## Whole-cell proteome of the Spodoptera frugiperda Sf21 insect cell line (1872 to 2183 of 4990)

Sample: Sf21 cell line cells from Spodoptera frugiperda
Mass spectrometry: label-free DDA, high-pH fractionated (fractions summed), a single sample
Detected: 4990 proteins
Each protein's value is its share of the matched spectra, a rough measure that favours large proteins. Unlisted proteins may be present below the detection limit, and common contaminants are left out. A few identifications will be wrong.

| gene | protein id | protein | abundance (%) |
| --- | --- | --- | --- |
| LOC118273297 | A0A2H1X0B5 | Transcription initiation factor TFIID subunit 5 | 0.012 |
| SFRICE_019887 | A0A2H1WZJ4 | Large ribosomal subunit protein uL10m | 0.012 |
| LOC118277306 | A0A9R0DFX1 | Glucose-6-phosphate isomerase | 0.012 |
| LOC118275069 | A0A9R0EPK9 | Uncharacterized protein LOC118275069 | 0.012 |
| LOC118276369 | A0A9R0DF09 | Liprin-alpha-1 isoform X1 | 0.012 |
| LOC118265761 | A0A9R0CZD5 | F-actin monooxygenase | 0.012 |
| LOC118277349 | A0A9R0DG44 | Vacuolar protein sorting-associated protein 35 | 0.012 |
| LOC118277801 | A0A9R0DH51 | BEN domain-containing protein | 0.012 |
| LOC118266048 | A0A9R0CZR9 | Nucleoporin SEH1 | 0.012 |
| LOC118271227 | A0A9R0EM31 | Electron transfer flavoprotein-ubiquinone oxidoreductase | 0.012 |
| LOC118273266 | A0A2H1VD17 | Large ribosomal subunit protein uL15m | 0.012 |
| LOC118266306 | A0A9R0D023 | Hydroxymethylglutaryl-CoA synthase | 0.012 |
| LOC118281720 | A0A9R0EXH0 | Protein nessun dorma | 0.012 |
| SFRICE_018740 | A0A2H1WUM9 | uS12 prolyl 3-hydroxylase | 0.012 |
| SFRICE_005554 | A0A2H1VTV9 | Dihydroorotate dehydrogenase (quinone), mitochondrial | 0.012 |
| SFRICE_012293 | A0A2H1W9B9 | SFRICE_012293 | 0.012 |
| LOC118264526 | A0A9R0CXT1 | Nibrin | 0.012 |
| SFRICE_009772 | A0A2H1WD95 | SFRICE_009772 | 0.012 |
| SFRICE_012278 | A0A2H1W772 | SFRICE_012278 | 0.012 |
| LOC118271298 | A0A9R0EWN9 | protein-serine/threonine phosphatase | 0.012 |
| LOC118274849 | A0A9R0DSY4 | E3 ubiquitin-protein ligase | 0.012 |
| SFRICE_000319 | A0A2H1VJB3 | SFRICE_000319 | 0.012 |
| LOC118272563 | A0A9R0EEP8 | Serine palmitoyltransferase 1 | 0.012 |
| LOC118262970 | A0A2H1WL78 | E2 NEDD8-conjugating enzyme | 0.012 |
| LOC118275907 | A0A9R0DE66 | CCA tRNA nucleotidyltransferase 1, mitochondrial isoform X1 | 0.012 |
| LOC118273185 | A0A9R0DAH9 | Neuroguidin | 0.012 |
| LOC118272558 | A0A9R0D922 | Alanine--glyoxylate aminotransferase 2, mitochondrial | 0.012 |
| LOC118276640 | A0A9R0DZ51 | non-specific serine/threonine protein kinase | 0.012 |
| LOC118274163 | A0A2H1WSQ7 | Mitochondrial import inner membrane translocase subunit TIM50 | 0.012 |
| LOC118274306 | A0A9R0DC94 | omega-amidase | 0.012 |
| A0A5Q0TYS2 | A0A5Q0TYS2 | unspecific monooxygenase | 0.012 |
| SFRICE_015692 | A0A2H1X0X6 | SFRICE_015692 | 0.012 |
| LOC118276818 | A0A2H1VXU8 | DNA polymerase epsilon subunit 3 | 0.012 |
| LOC118264235 | A0A2H1WXZ3 | Signal recognition particle subunit SRP68 | 0.012 |
| LOC118276061 | A0A9R0DE95 | Lysosomal aspartic protease isoform X1 | 0.012 |
| LOC118263325 | A0A9R0CW12 | Thymidylate synthase | 0.012 |
| LOC118270756 | A0A2H1WHM4 | Pyridoxal phosphate homeostasis protein | 0.012 |
| SFRICE_019016 | A0A2H1VYH5 | Zinc finger CCCH domain-containing protein 14 | 0.012 |
| LOC118262317 | A0A9R0DUU5 | Ribonuclease H2 subunit B | 0.012 |
| SFRICE_033080 | A0A2H1W815 | Large ribosomal subunit protein mL62 | 0.012 |
| LOC118264075 | A0A9R0CX91 | Spermatogenesis-associated protein 20 isoform X2 | 0.012 |
| LOC118273943 | A0A9R0DBL2 | RNA helicase | 0.012 |
| LOC118277530 | A0A2H1WWZ9 | Mitochondrial import inner membrane translocase subunit Tim23 | 0.012 |
| LOC118277183 | A0A2H1VP43 | peptidylprolyl isomerase | 0.012 |
| LOC118281152 | A0A9R0F0S0 | GTP-binding protein 2 | 0.012 |
| LOC118275161 | A0A2H1W5V1 | Vacuolar protein sorting-associated protein 29 | 0.012 |
| LOC118264241 | A0A9R0CXF5 | Tyrosine--tRNA ligase | 0.012 |
| SFRICE_002000 | A0A2H1W2A2 | SFRICE_002000 | 0.012 |
| SFRICE_023749 | A0A2H1X2C9 | SFRICE_023749 | 0.012 |
| LOC118277466 | A0A9R0DGQ1 | Transient receptor potential channel pyrexia isoform X1 | 0.012 |
| LOC118272939 | A0A9R0ESX2 | Uncharacterized protein LOC118272939 | 0.012 |
| SFRICE_015083 | A0A2H1WR01 | SFRICE_015083 | 0.012 |
| SFRICE_012128 | A0A2H1WIW9 | SFRICE_012128 | 0.012 |
| LOC118272803 | A0A9R0D9H1 | RNA helicase | 0.012 |
| LOC118270259 | A0A9R0EXR1 | Disintegrin and metalloproteinase domain-containing protein 12 isoform X1 | 0.012 |
| RpL28 | Q962T2 | Large ribosomal subunit protein eL28 | 0.012 |
| LOC118263064 | A0A9R0CVL6 | HECT-type E3 ubiquitin transferase | 0.012 |
| LOC118281176 | A0A9R0DJY1 | Phosphatidylserine decarboxylase proenzyme, mitochondrial | 0.012 |
| SFRICE_002866 | A0A2H1V5V9 | peptidylprolyl isomerase | 0.012 |
| LOC118273371 | A0A9R0DWN4 | FAD-dependent oxidoreductase domain-containing protein 1 | 0.012 |
| LOC118265089 | A0A2H1X3J5 | 5'-AMP-activated protein kinase subunit beta-1 | 0.012 |
| LOC126911970 | A0A2H1VI35 | SFRICE_002669 | 0.012 |
| LOC118268471 | A0A2H1WFD0 | Protoporphyrinogen oxidase | 0.012 |
| LOC118273298 | A0A9R0DAD1 | Integrator complex subunit 10 | 0.012 |
| LOC118275272 | A0A9R0DDW3 | Serine/threonine protein phosphatase 2A regulatory subunit | 0.012 |
| LOC118263659 | A0A9R0F3A5 | Cytochrome P450 CYP12A2 | 0.012 |
| LOC118262053 | A0A9R0CTY4 | Integrator complex subunit 5 isoform X1 | 0.012 |
| LOC118280329 | A0A9R0E2D7 | Kinesin-like protein | 0.012 |
| SFRICE_009109 | A0A2H1VME9 | SFRICE_009109 | 0.012 |
| SFRICE_011761 | A0A2H1V8Y4 | SFRICE_011761 | 0.012 |
| LOC118266672 | A0A9R0EIE6 | Protein HIRA | 0.012 |
| LOC118277504 | A0A2H1W034 | Ribosome assembly factor mrt4 | 0.012 |
| LOC118267505 | A0A9R0EJ91 | Elongation factor 1-gamma | 0.012 |
| LOC118277528 | A0A9R0EQI0 | Sister chromatid cohesion protein DCC1 | 0.012 |
| LOC118274358 | A0A9R0F647 | ral GTPase-activating protein subunit beta | 0.012 |
| LOC126912942 | A0A2H1WXB8 | SFRICE_019553 | 0.012 |
| LOC118279296 | A0A9R0DVR5 | Uncharacterized protein LOC118279296 isoform X1 | 0.012 |
| LOC118264379 | A0A9R0E9D5 | Uncharacterized protein LOC118264379 | 0.012 |
| LOC118271260 | A0A2H1WXL2 | Charged multivesicular body protein 2a | 0.012 |
| LOC118281554 | A0A9R0DKF9 | Uncharacterized protein LOC118281554 | 0.012 |
| LOC118270009 | A0A9R0D5Z8 | tRNA (guanine(10)-N(2))-methyltransferase TRMT11 | 0.012 |
| LOC118266756 | A0A9R0D0X4 | E3 ubiquitin-protein ligase RNF10 | 0.012 |
| LOC118274850 | A0A9R0EXP3 | Protein Red | 0.012 |
| SFRICE_040924 | A0A2H1X3I7 | SFRICE_040924 | 0.012 |
| LOC118271114 | A0A9R0DQT8 | UHRF1-binding protein 1-like isoform X1 | 0.012 |
| LOC118268972 | A0A9R0E3K6 | Phosphoserine phosphatase | 0.012 |
| SFRICE_011162 | A0A2H1VJ91 | Probable DNA-directed RNA polymerases I, II, and III subunit RPABC3 | 0.012 |
| LOC118281592 | A0A2H1VE62 | SFRICE_011283 | 0.012 |
| LOC118278732 | A0A9R0DI83 | Pyrimidodiazepine synthase-like | 0.012 |
| LOC118278586 | A0A2H1VJ55 | H/ACA ribonucleoprotein complex subunit 4 | 0.012 |
| LOC118265273 | A0A2H1W9M2 | DDB1- and CUL4-associated factor 7 | 0.012 |
| LOC118279322 | A0A9R0ET01 | Epoxide hydrolase | 0.012 |
| A0A2H1VS46 | A0A2H1VS46 | poly(A)-specific ribonuclease | 0.012 |
| LOC118270413 | A0A9R0EL03 | Succinate dehydrogenase [ubiquinone] iron-sulfur subunit, mitochondrial | 0.012 |
| LOC118262339 | A0A2H1X0P5 | Serine/threonine-protein phosphatase | 0.012 |
| LOC118277925 | A0A9R0ER80 | Proteasome assembly chaperone 2 | 0.012 |
| LOC118276168 | A0A2H1WUN4 | Protein PBDC1 | 0.012 |
| LOC118267514 | A0A2H1W3N8 | SFRICE_008303 | 0.012 |
| LOC118275396 | A0A9R0EVB7 | Kinesin-like protein Klp98A | 0.012 |
| LOC118280965 | A0A9R0E107 | Uncharacterized protein LOC118280965 isoform X1 | 0.012 |
| LOC118272632 | A0A2H1X153 | palmitoyl-protein hydrolase | 0.012 |
| SFRICE_028539 | A0A2H1V8W4 | Protein arginine methyltransferase NDUFAF7 | 0.012 |
| SFRICE_034255 | A0A2H1VRA1 | SFRICE_034255 | 0.012 |
| SFRICE_002868 | A0A2H1V5Z2 | SFRICE_002868 | 0.012 |
| SFRICE000318.2 | A0A2H1VJA4 | Heat shock factor-binding protein 1 | 0.012 |
| LOC118265258 | A0A2H1W081 | NADH dehydrogenase [ubiquinone] 1 subunit C2 | 0.012 |
| LOC118268488 | A0A9R0D3I5 | SH3 domain-containing kinase-binding protein 1 isoform X1 | 0.012 |
| SFRICE_012299 | A0A2H1VTY0 | Deoxyhypusine hydroxylase | 0.012 |
| LOC118272474 | A0A9R0ELZ1 | Arf-GAP with dual PH domain-containing protein 1 isoform X1 | 0.012 |
| LOC118273025 | A0A9R0D9V2 | Very long-chain fatty acid transport protein | 0.012 |
| SFRICE_001671 | A0A2H1V225 | peptidylprolyl isomerase | 0.012 |
| LOC118265324 | A0A9R0EH67 | Lipid scramblase CLPTM1 | 0.012 |
| LOC118281939 | A0A2H1WZB5 | non-specific serine/threonine protein kinase | 0.012 |
| LOC118263283 | A0A2H1V2J8 | SFRICE_007288 | 0.012 |
| LOC118271674 | A0A2H1WVE9 | Sepiapterin reductase | 0.012 |
| SFRICE_009939 | A0A2H1VT91 | ATP-dependent RNA helicase | 0.012 |
| LOC118262759 | A0A9R0CV07 | Uncharacterized protein LOC118262759 | 0.012 |
| SFRICE_004062 | A0A2H1V4W2 | Conserved oligomeric Golgi complex subunit 5 | 0.012 |
| SFRICE_035915 | A0A2H1WVG1 | ATP-dependent Clp protease proteolytic subunit | 0.012 |
| LOC118280667 | A0A9R0DJG5 | U3 small nucleolar ribonucleoprotein protein MPP10 | 0.012 |
| LOC118278620 | A0A9R0DHJ3 | E3 ubiquitin-protein ligase COP1 | 0.012 |
| Vps24 | A0A1V0JHV4 | Charged multivesicular body protein 3 | 0.012 |
| LOC118270606 | A0A9R0D6Q2 | Uncharacterized protein LOC118270606 | 0.012 |
| SFRICE_000155 | A0A2H1VN75 | SFRICE_000155 | 0.011 |
| A0A5Q0TYU5 | A0A5Q0TYU5 | Glutathione S-transferase GST theta1 | 0.011 |
| LOC118274613 | A0A9R0DTJ0 | Ectonucleoside triphosphate diphosphohydrolase 5 isoform X1 | 0.011 |
| SFRICE_035311 | A0A2H1WQL2 | SFRICE_035311 | 0.011 |
| SFRICE_005708 | A0A2H1VYC1 | Lysosomal Pro-X carboxypeptidase | 0.011 |
| LOC118274715 | A0A9R0DCN7 | Elongator complex protein 5 | 0.011 |
| LOC118264711 | A0A9R0E7D0 | WD repeat-containing protein 81 | 0.011 |
| LOC118263667 | A0A9R0CWI6 | Polypeptide N-acetylgalactosaminyltransferase | 0.011 |
| LOC118274635 | A0A9R0DCL8 | [histone H3]-dimethyl-L-lysine(36) demethylase | 0.011 |
| SFRICE_010137 | A0A2H1VUV9 | Lactoylglutathione lyase | 0.011 |
| LOC118271857 | A0A9R0DLZ4 | MOXD1 homolog 1 | 0.011 |
| LOC118280268 | A0A9R0E2U8 | Uncharacterized protein LOC118280268 isoform X1 | 0.011 |
| LOC118272920 | A0A9R0EMS3 | Translin-associated protein X | 0.011 |
| LOC118280697 | A0A9R0DJG1 | Adapter molecule Crk | 0.011 |
| LOC118273256 | A0A9R0DSN4 | 5'-AMP-activated protein kinase subunit gamma-2 | 0.011 |
| LOC118262807 | A0A2H1WKH1 | phosphatidylinositol-3,5-bisphosphate 3-phosphatase | 0.011 |
| LOC118262748 | A0A2H1WDB4 | Protein ECT2 isoform X1 | 0.011 |
| LOC118282470 | A0A9R0DLC0 | Protein misato | 0.011 |
| LOC118265130 | A0A9R0EHG5 | DnaJ homolog subfamily C member 10 | 0.011 |
| LOC118266036 | A0A2H1WV41 | Negative elongation factor B | 0.011 |
| LOC118278092 | A0A9R0ERB6 | Gamma-taxilin | 0.011 |
| LOC118272320 | A0A2H1W1K4 | SFRICE_000923 | 0.011 |
| LOC118278218 | A0A9R0ERK7 | Phenoloxidase-activating factor 2 | 0.011 |
| LOC118266699 | A0A9R0D0L2 | non-specific serine/threonine protein kinase | 0.011 |
| LOC118271271 | A0A9R0D7C0 | Probable deoxycytidylate deaminase | 0.011 |
| LOC118280235 | A0A9R0E408 | Protein diaphanous isoform X2 | 0.011 |
| LOC118265428 | A0A9R0EH69 | ABC-type glutathione-S-conjugate transporter | 0.011 |
| LOC118277597 | A0A9R0DSK5 | 5-oxoprolinase | 0.011 |
| LOC118270924 | A0A9R0D747 | Pre-mRNA cleavage complex 2 protein Pcf11 isoform X1 | 0.011 |
| SFRICE_005057 | A0A2H1WAT9 | SFRICE_005057 | 0.011 |
| LOC118269118 | A0A9R0DWI1 | Something about silencing protein 10 isoform X1 | 0.011 |
| LOC118279205 | A0A2H1VYM7 | Putative exosome complex component RRP41 | 0.011 |
| LOC118277424 | A0A2H1W2G2 | Cytochrome c oxidase subunit 4 | 0.011 |
| SFRICE_011467 | A0A2H1WF28 | protein-serine/threonine phosphatase | 0.011 |
| LOC118268988 | A0A9R0D4E1 | Titin isoform X1 | 0.011 |
| SFRICE_003789 | A0A2H1VKF1 | hydroxyacylglutathione hydrolase | 0.011 |
| LOC118281719 | A0A9R0DTK2 | Luciferin 4-monooxygenase | 0.011 |
| SFRICE_006696 | A0A2H1WRU6 | YLP motif-containing protein 1 | 0.011 |
| LOC118270229 | A0A9R0DUP7 | G protein-coupled receptor kinase | 0.011 |
| LOC118266593 | A0A9R0EHY7 | Uncharacterized protein LOC118266593 isoform X1 | 0.011 |
| SFRICE_000838 | A0A2H1VKX6 | Cytoplasmic tRNA 2-thiolation protein 1 | 0.011 |
| LOC118281745 | A0A9R0DKF5 | Enoyl-CoA delta isomerase 2 | 0.011 |
| LOC118262304 | A0A2H1W267 | ATP-dependent helicase brm | 0.011 |
| LOC118267462 | A0A9R0D240 | Tubulin-specific chaperone cofactor E-like protein isoform X1 | 0.011 |
| LOC118271232 | A0A9R0DXL6 | phosphatidate phosphatase | 0.011 |
| SFRICE_009004 | A0A2H1WMB9 | 3-hydroxyacyl-CoA dehydrogenase | 0.011 |
| LOC118274607 | A0A9R0ENQ0 | Uncharacterized protein LOC118274607 | 0.011 |
| LOC126911391 | A0A9R0DW61 | Vacuolar fusion protein MON1 homolog | 0.011 |
| LOC118266601 | A0A9R0D0G3 | Fatty acid-binding protein | 0.011 |
| LOC118271029 | A0A9R0D797 | Ubinuclein-1 isoform X1 | 0.011 |
| SFRICE_005285 | A0A2H1VFL8 | SFRICE_005285 | 0.011 |
| LOC118270114 | A0A2H1V782 | ATP synthase mitochondrial F1 complex assembly factor 1 | 0.011 |
| LOC118280607 | A0A9R0DXV7 | Uncharacterized protein LOC118280607 isoform X1 | 0.011 |
| SFRICE_022715 | A0A2H1VLZ2 | Geranylgeranyl transferase type-1 subunit beta | 0.011 |
| LOC118278169 | A0A9R0EQX4 | Pseudouridylate synthase 1 homolog | 0.011 |
| LOC118281780 | A0A9R0DK93 | Ribosome biogenesis regulatory protein | 0.011 |
| LOC118273803 | A0A9R0DB57 | Phosphatidylinositol 3-kinase catalytic subunit type 3 | 0.011 |
| LOC118266296 | A0A9R0EWD3 | BOS complex subunit NCLN | 0.011 |
| SFRICE_006203 | A0A2H1VPW1 | SFRICE_006203 | 0.011 |
| LOC118275826 | A0A9R0DQN1 | AMP deaminase | 0.011 |
| LOC118270450 | A0A9E8JXQ2 | thioredoxin-dependent peroxiredoxin | 0.011 |
| LOC118279746 | A0A9R0DIK9 | Adenosine 5'-monophosphoramidase HINT1-like | 0.011 |
| SFRICE_009042 | A0A2H1WN25 | SFRICE_009042 | 0.011 |
| LOC118280524 | A0A2H1V9B4 | Interferon-related developmental regulator 1 isoform X1 | 0.011 |
| LOC126912247 | A0A9R0E6N8 | Uncharacterized protein LOC126912247 | 0.011 |
| LOC118271267 | A0A2H1VB08 | histone acetyltransferase | 0.011 |
| SFRICE_010566 | A0A2H1WH22 | Ubiquitin-like modifier-activating enzyme ATG7 | 0.011 |
| LOC118263421 | A0A2H1V2F7 | SFRICE_007636 | 0.011 |
| LOC118271059 | A0A9R0D718 | Telomere length and silencing protein 1 homolog | 0.011 |
| LOC118273981 | A0A9R0F6M8 | mitogen-activated protein kinase kinase | 0.011 |
| SFRICE_000126 | A0A2H1W1R1 | aldehyde dehydrogenase (NAD(+)) | 0.011 |
| LOC118262298 | A0A9R0CU42 | NADPH:adrenodoxin oxidoreductase, mitochondrial | 0.011 |
| LOC118264090 | A0A9R0E9Y4 | Vacuolar protein sorting-associated protein 18 homolog | 0.011 |
| LOC118275834 | A0A2H1W7H1 | SFRICE_004523 | 0.011 |
| LOC118267143 | A0A2H1VUK2 | RWD domain-containing protein 4 | 0.011 |
| LOC118282057 | A0A2H1X3E5 | SFRICE_036607 | 0.011 |
| SFRICE_002390 | A0A2H1WJD6 | tRNA N(3)-methylcytidine methyltransferase | 0.011 |
| LOC118268732 | A0A2H1UZV5 | DNA-directed RNA polymerase II subunit RPB4 | 0.011 |
| LOC118269676 | A0A9R0EDI4 | Peripheral plasma membrane protein CASK isoform X1 | 0.011 |
| LOC118271077 | A0A9R0DRJ6 | Ragulator complex protein LAMTOR1 | 0.011 |
| LOC118268149 | A0A9R0D2Z8 | Glycerol-3-phosphate dehydrogenase | 0.011 |
| LOC118269692 | A0A9R0D5K9 | Polycomb protein esc | 0.011 |
| LOC118262048 | A0A9R0EF42 | non-specific protein-tyrosine kinase | 0.011 |
| SFRICE_001862 | A0A2H1WPB6 | serine--tRNA ligase | 0.011 |
| LOC118274524 | A0A2H1VIT7 | Protein NipSnap | 0.011 |
| Vta1 | A0A3S8NFU3 | Vta1 | 0.011 |
| LOC118274540 | A0A2H1WCX5 | Golgi SNAP receptor complex member 1 | 0.011 |
| LOC118263298 | A0A9R0EG13 | Prostaglandin E synthase 2 | 0.011 |
| LOC118272003 | A0A9R0D891 | BLOC-1-related complex subunit 6 | 0.011 |
| LOC118263600 | A0A2H1WSH2 | DNA-directed RNA polymerases I and III subunit RPAC2 | 0.011 |
| LOC118280737 | A0A9R0DYY8 | Catenin delta-2 isoform X1 | 0.011 |
| LOC118278537 | A0A9R0E576 | Cleavage stimulation factor 50 kDa subunit | 0.011 |
| LOC118276173 | A0A9R0DEI8 | Smad nuclear interacting protein 1 isoform X1 | 0.011 |
| LOC118265626 | A0A9R0EHR8 | Medium-chain specific acyl-CoA dehydrogenase, mitochondrial | 0.011 |
| LOC118268781 | A0A9R0D429 | Uncharacterized protein LOC118268781 isoform X1 | 0.011 |
| SFRICE_021658 | A0A2H1WQI1 | SFRICE_021658 | 0.011 |
| LOC118267256 | A0A2H1WKE4 | Cdc42 homolog | 0.011 |
| SFRICE_029429 | A0A2H1WNI2 | SFRICE_029429 | 0.011 |
| ARPC5 | X4YSR2 | Actin-related protein 2/3 complex subunit 5 | 0.011 |
| LOC118274952 | A0A9R0ENX7 | DNA 5'-3' helicase | 0.011 |
| SFRICE_013511 | A0A2H1W911 | Protein-lysine N-methyltransferase SFRICE_013511 | 0.011 |
| LOC118273967 | A0A9R0DC04 | Ubiquitin carboxyl-terminal hydrolase | 0.011 |
| LOC126913093 | A0A2H1WM04 | SFRICE_007299 | 0.011 |
| SFRICE_019973 | A0A2H1VM74 | SFRICE_019973 | 0.011 |
| RpL31 | Q7KF90 | Large ribosomal subunit protein eL31 | 0.011 |
| LOC118276341 | A0A9R0ER83 | Cytochrome c oxidase assembly protein COX15 homolog | 0.011 |
| LOC118269899 | A0A9R0EBJ3 | Xylulose kinase | 0.011 |
| LOC118265313 | A0A9R0E9U1 | TBC1 domain family member 15 | 0.011 |
| LOC118262445 | A0A2H1VK90 | Endothelial differentiation-related factor 1 homolog | 0.011 |
| LOC118278541 | A0A9R0F1N6 | Uncharacterized protein LOC118278541 | 0.011 |
| LOC126912489 | A0A2H1WJT5 | Exosome complex component RRP40 | 0.011 |
| SFRICE_004923 | A0A2H1WVB6 | SFRICE_004923 | 0.011 |
| LOC118266684 | A0A9R0EHY8 | Probable serine hydrolase | 0.011 |
| LOC126912939 | A0A2H1VS98 | SFRICE_009838 | 0.011 |
| SFRICE_002449 | A0A2H1V1S0 | tRNA (guanine(37)-N1)-methyltransferase | 0.011 |
| SFRICE_011637 | A0A2H1X1I7 | DNA-directed RNA polymerases I, II, and III subunit RPABC1 | 0.011 |
| LOC118280594 | A0A2H1X0T2 | Small nuclear ribonucleoprotein G | 0.011 |
| LOC118262358 | A0A9R0DUM2 | Uncharacterized protein LOC118262358 | 0.011 |
| LOC118276269 | A0A9R0EQG0 | cAMP-dependent protein kinase | 0.011 |
| LOC118262846 | A0A9R0CVD5 | Protein canopy homolog 4 | 0.011 |
| SFRICE_006621 | A0A2H1V7T5 | SFRICE_006621 | 0.011 |
| SFRICE_006276 | A0A2H1V4A7 | Glycine cleavage system H protein | 0.011 |
| LOC118282047 | A0A9R0EVZ3 | Cilia- and flagella-associated protein 36 | 0.011 |
| LOC118262514 | A0A9R0CUK2 | Integrator complex subunit 8 | 0.011 |
| SFRICE_002238 | A0A2H1VVT9 | SFRICE_002238 | 0.011 |
| LOC118277452 | A0A2H1WMW3 | Mannose-1-phosphate guanyltransferase alpha | 0.011 |
| LOC118275708 | A0A2H1VNG1 | Anaphase-promoting complex subunit 2 | 0.011 |
| LOC118279389 | A0A9R0DIE6 | Queuosine 5'-phosphate N-glycosylase/hydrolase | 0.011 |
| SFRICE_021262 | A0A2H1WK73 | 5-formyltetrahydrofolate cyclo-ligase | 0.011 |
| LOC118267466 | A0A9R0DNA2 | Kinesin light chain | 0.011 |
| LOC118264772 | A0A9R0EH10 | transcription initiation factor TFIID subunit 4 | 0.011 |
| LOC118267419 | A0A9R0EJ65 | Interferon regulatory factor 2-binding protein 1 isoform X1 | 0.011 |
| LOC118263952 | A0A2H1WLI3 | NADH dehydrogenase [ubiquinone] 1 beta subcomplex subunit 10 | 0.011 |
| LOC118265816 | A0A9R0CZD8 | Tyrosine-protein kinase | 0.011 |
| LOC118281962 | A0A9R0DL81 | Mannosyltransferase | 0.011 |
| LOC118264162 | A0A2H1WNL7 | Histone acetyltransferase | 0.011 |
| LOC118263686 | A0A9R0EG31 | Adenosine deaminase-like protein | 0.011 |
| SFRICE_009513 | A0A2H1W9I2 | SFRICE_009513 | 0.011 |
| LOC118272082 | A0A9R0D8C9 | Hydroxyacyl-coenzyme A dehydrogenase, mitochondrial | 0.011 |
| LOC118274718 | A0A9R0DTV3 | Large ribosomal subunit protein mL44 | 0.011 |
| SFRICE_014995 | A0A2H1V1R4 | Dipeptidyl peptidase 3 | 0.011 |
| LOC118272330 | A0A9R0EDG1 | Vacuolar protein sorting-associated protein 8 homolog | 0.011 |
| LOC118273331 | A0A9R0DQH3 | Mitoguardin | 0.011 |
| SFRICE_002853 | A0A2H1WYC9 | Origin recognition complex subunit 1 | 0.011 |
| LOC126912680 | A0A9R0EB07 | 5-hydroxytryptamine receptor 3E-like | 0.011 |
| LOC118266055 | A0A9R0DPK9 | Sorting nexin-2 isoform X1 | 0.011 |
| LOC118279223 | A0A9R0DVU9 | Titin-like isoform X1 | 0.011 |
| LOC118273308 | A0A9R0DQV1 | Polycomb group protein Psc-like | 0.011 |
| LOC118269556 | A0A9R0D562 | RUN and FYVE domain-containing protein 2 isoform X1 | 0.011 |
| LOC118266443 | A0A9R0D0G8 | Uncharacterized oxidoreductase YjmC | 0.011 |
| LOC118262007 | A0A2H1WNW0 | Uracil phosphoribosyltransferase homolog | 0.011 |
| SFRICE_001023 | A0A2H1W975 | SFRICE_001023 | 0.011 |
| LOC118272463 | A0A9R0DME5 | Calcium-transporting ATPase | 0.011 |
| A0A2H1UZQ6 | A0A2H1UZQ6 | Probable methylcrotonoyl-CoA carboxylase beta chain, mitochondrial | 0.011 |
| LOC118275792 | A0A9R0EW14 | non-specific serine/threonine protein kinase | 0.011 |
| LOC118268922 | A0A2H1X0R0 | Conserved oligomeric Golgi complex subunit 8 | 0.011 |
| SFRICE_013173 | A0A2H1W8M7 | SFRICE_013173 | 0.011 |
| LOC118270357 | A0A9R0EKR8 | DNA mismatch repair protein Mlh1 | 0.011 |
| SFRICE_008954 | A0A2H1VZQ4 | SFRICE_008954 | 0.011 |
| LOC118263697 | A0A2H1WSH8 | Mitochondrial import inner membrane translocase subunit | 0.011 |
| LOC118268865 | A0A9R0D4A8 | Integrin alpha-PS1 isoform X1 | 0.011 |
| LOC118266887 | M4NKN4 | Caspase Dronc isoform X1 | 0.011 |
| LOC118269054 | A0A9R0DVX5 | Amyloid protein-binding protein 2 isoform X1 | 0.011 |
| LOC118276727 | A0A9R0EQ27 | Delta(3,5)-Delta(2,4)-dienoyl-CoA isomerase, mitochondrial | 0.011 |
| LOC118282270 | A0A9R0DKR6 | deoxyribose-phosphate aldolase | 0.011 |
| LOC118282395 | A0A2H1V995 | SFRICE_010949 | 0.011 |
| LOC118272703 | A0A9R0EN60 | Uncharacterized protein LOC118272703 | 0.011 |
| LOC118273200 | A0A9R0EMZ7 | tRNA(His) guanylyltransferase | 0.011 |
| LOC118266647 | A0A9R0D0H4 | Polymerase delta-interacting protein 3 isoform X1 | 0.011 |
| LOC118280661 | A0A9R0DZH3 | protein-tyrosine-phosphatase | 0.011 |
| LOC118267167 | A0A9R0F1G5 | cGMP-dependent protein kinase | 0.011 |
| LOC118278584 | A0A9R0E7J5 | Dipeptidyl peptidase 9 isoform X1 | 0.011 |
| LOC118276825 | A0A9R0DFC9 | Hemolin | 0.011 |
| LOC118277891 | A0A9R0DZJ9 | Ubiquitin carboxyl-terminal hydrolase | 0.01 |
| SFRICE_013878 | A0A2H1X1K5 | SFRICE_013878 | 0.01 |
| LOC118281560 | A0A9R0DK05 | Tropomodulin-1 isoform X1 | 0.01 |
| LOC118271270 | A0A9R0ELK9 | Calcium-binding and coiled-coil domain-containing protein 1-like | 0.01 |
| LOC118274562 | A0A9R0DCC9 | Small ribosomal subunit protein uS15m | 0.01 |
| LOC118277064 | A0A9R0EW87 | Uncharacterized protein LOC118277064 | 0.01 |
| LOC118277559 | A0A9R0DG99 | Gastrulation defective protein 1 homolog | 0.01 |
| LOC126911452 | A0A9R0DXB5 | RNA helicase | 0.01 |
| LOC118279569 | A0A9R0E464 | UBX domain-containing protein 4 | 0.01 |
| LOC118271723 | A0A9R0ELF3 | Protein MIS12 homolog | 0.01 |
| LOC118276243 | A0A2H1WIS9 | Activator of 90 kDa heat shock protein ATPase homolog 1 | 0.01 |
| LOC118276348 | A0A2H1WAF5 | Golgi phosphoprotein 3 homolog sauron | 0.01 |
| LOC118279796 | A0A9R0ERK6 | PTB domain-containing adapter protein ced-6 isoform X1 | 0.01 |
| SFRICE_008151 | A0A2H1V498 | U6 snRNA-associated Sm-like protein LSm4 | 0.01 |
| LOC118262560 | A0A9R0CUP4 | non-specific serine/threonine protein kinase | 0.01 |
| LOC118267121 | A0A2H1W9F7 | LanC-like protein 2 | 0.01 |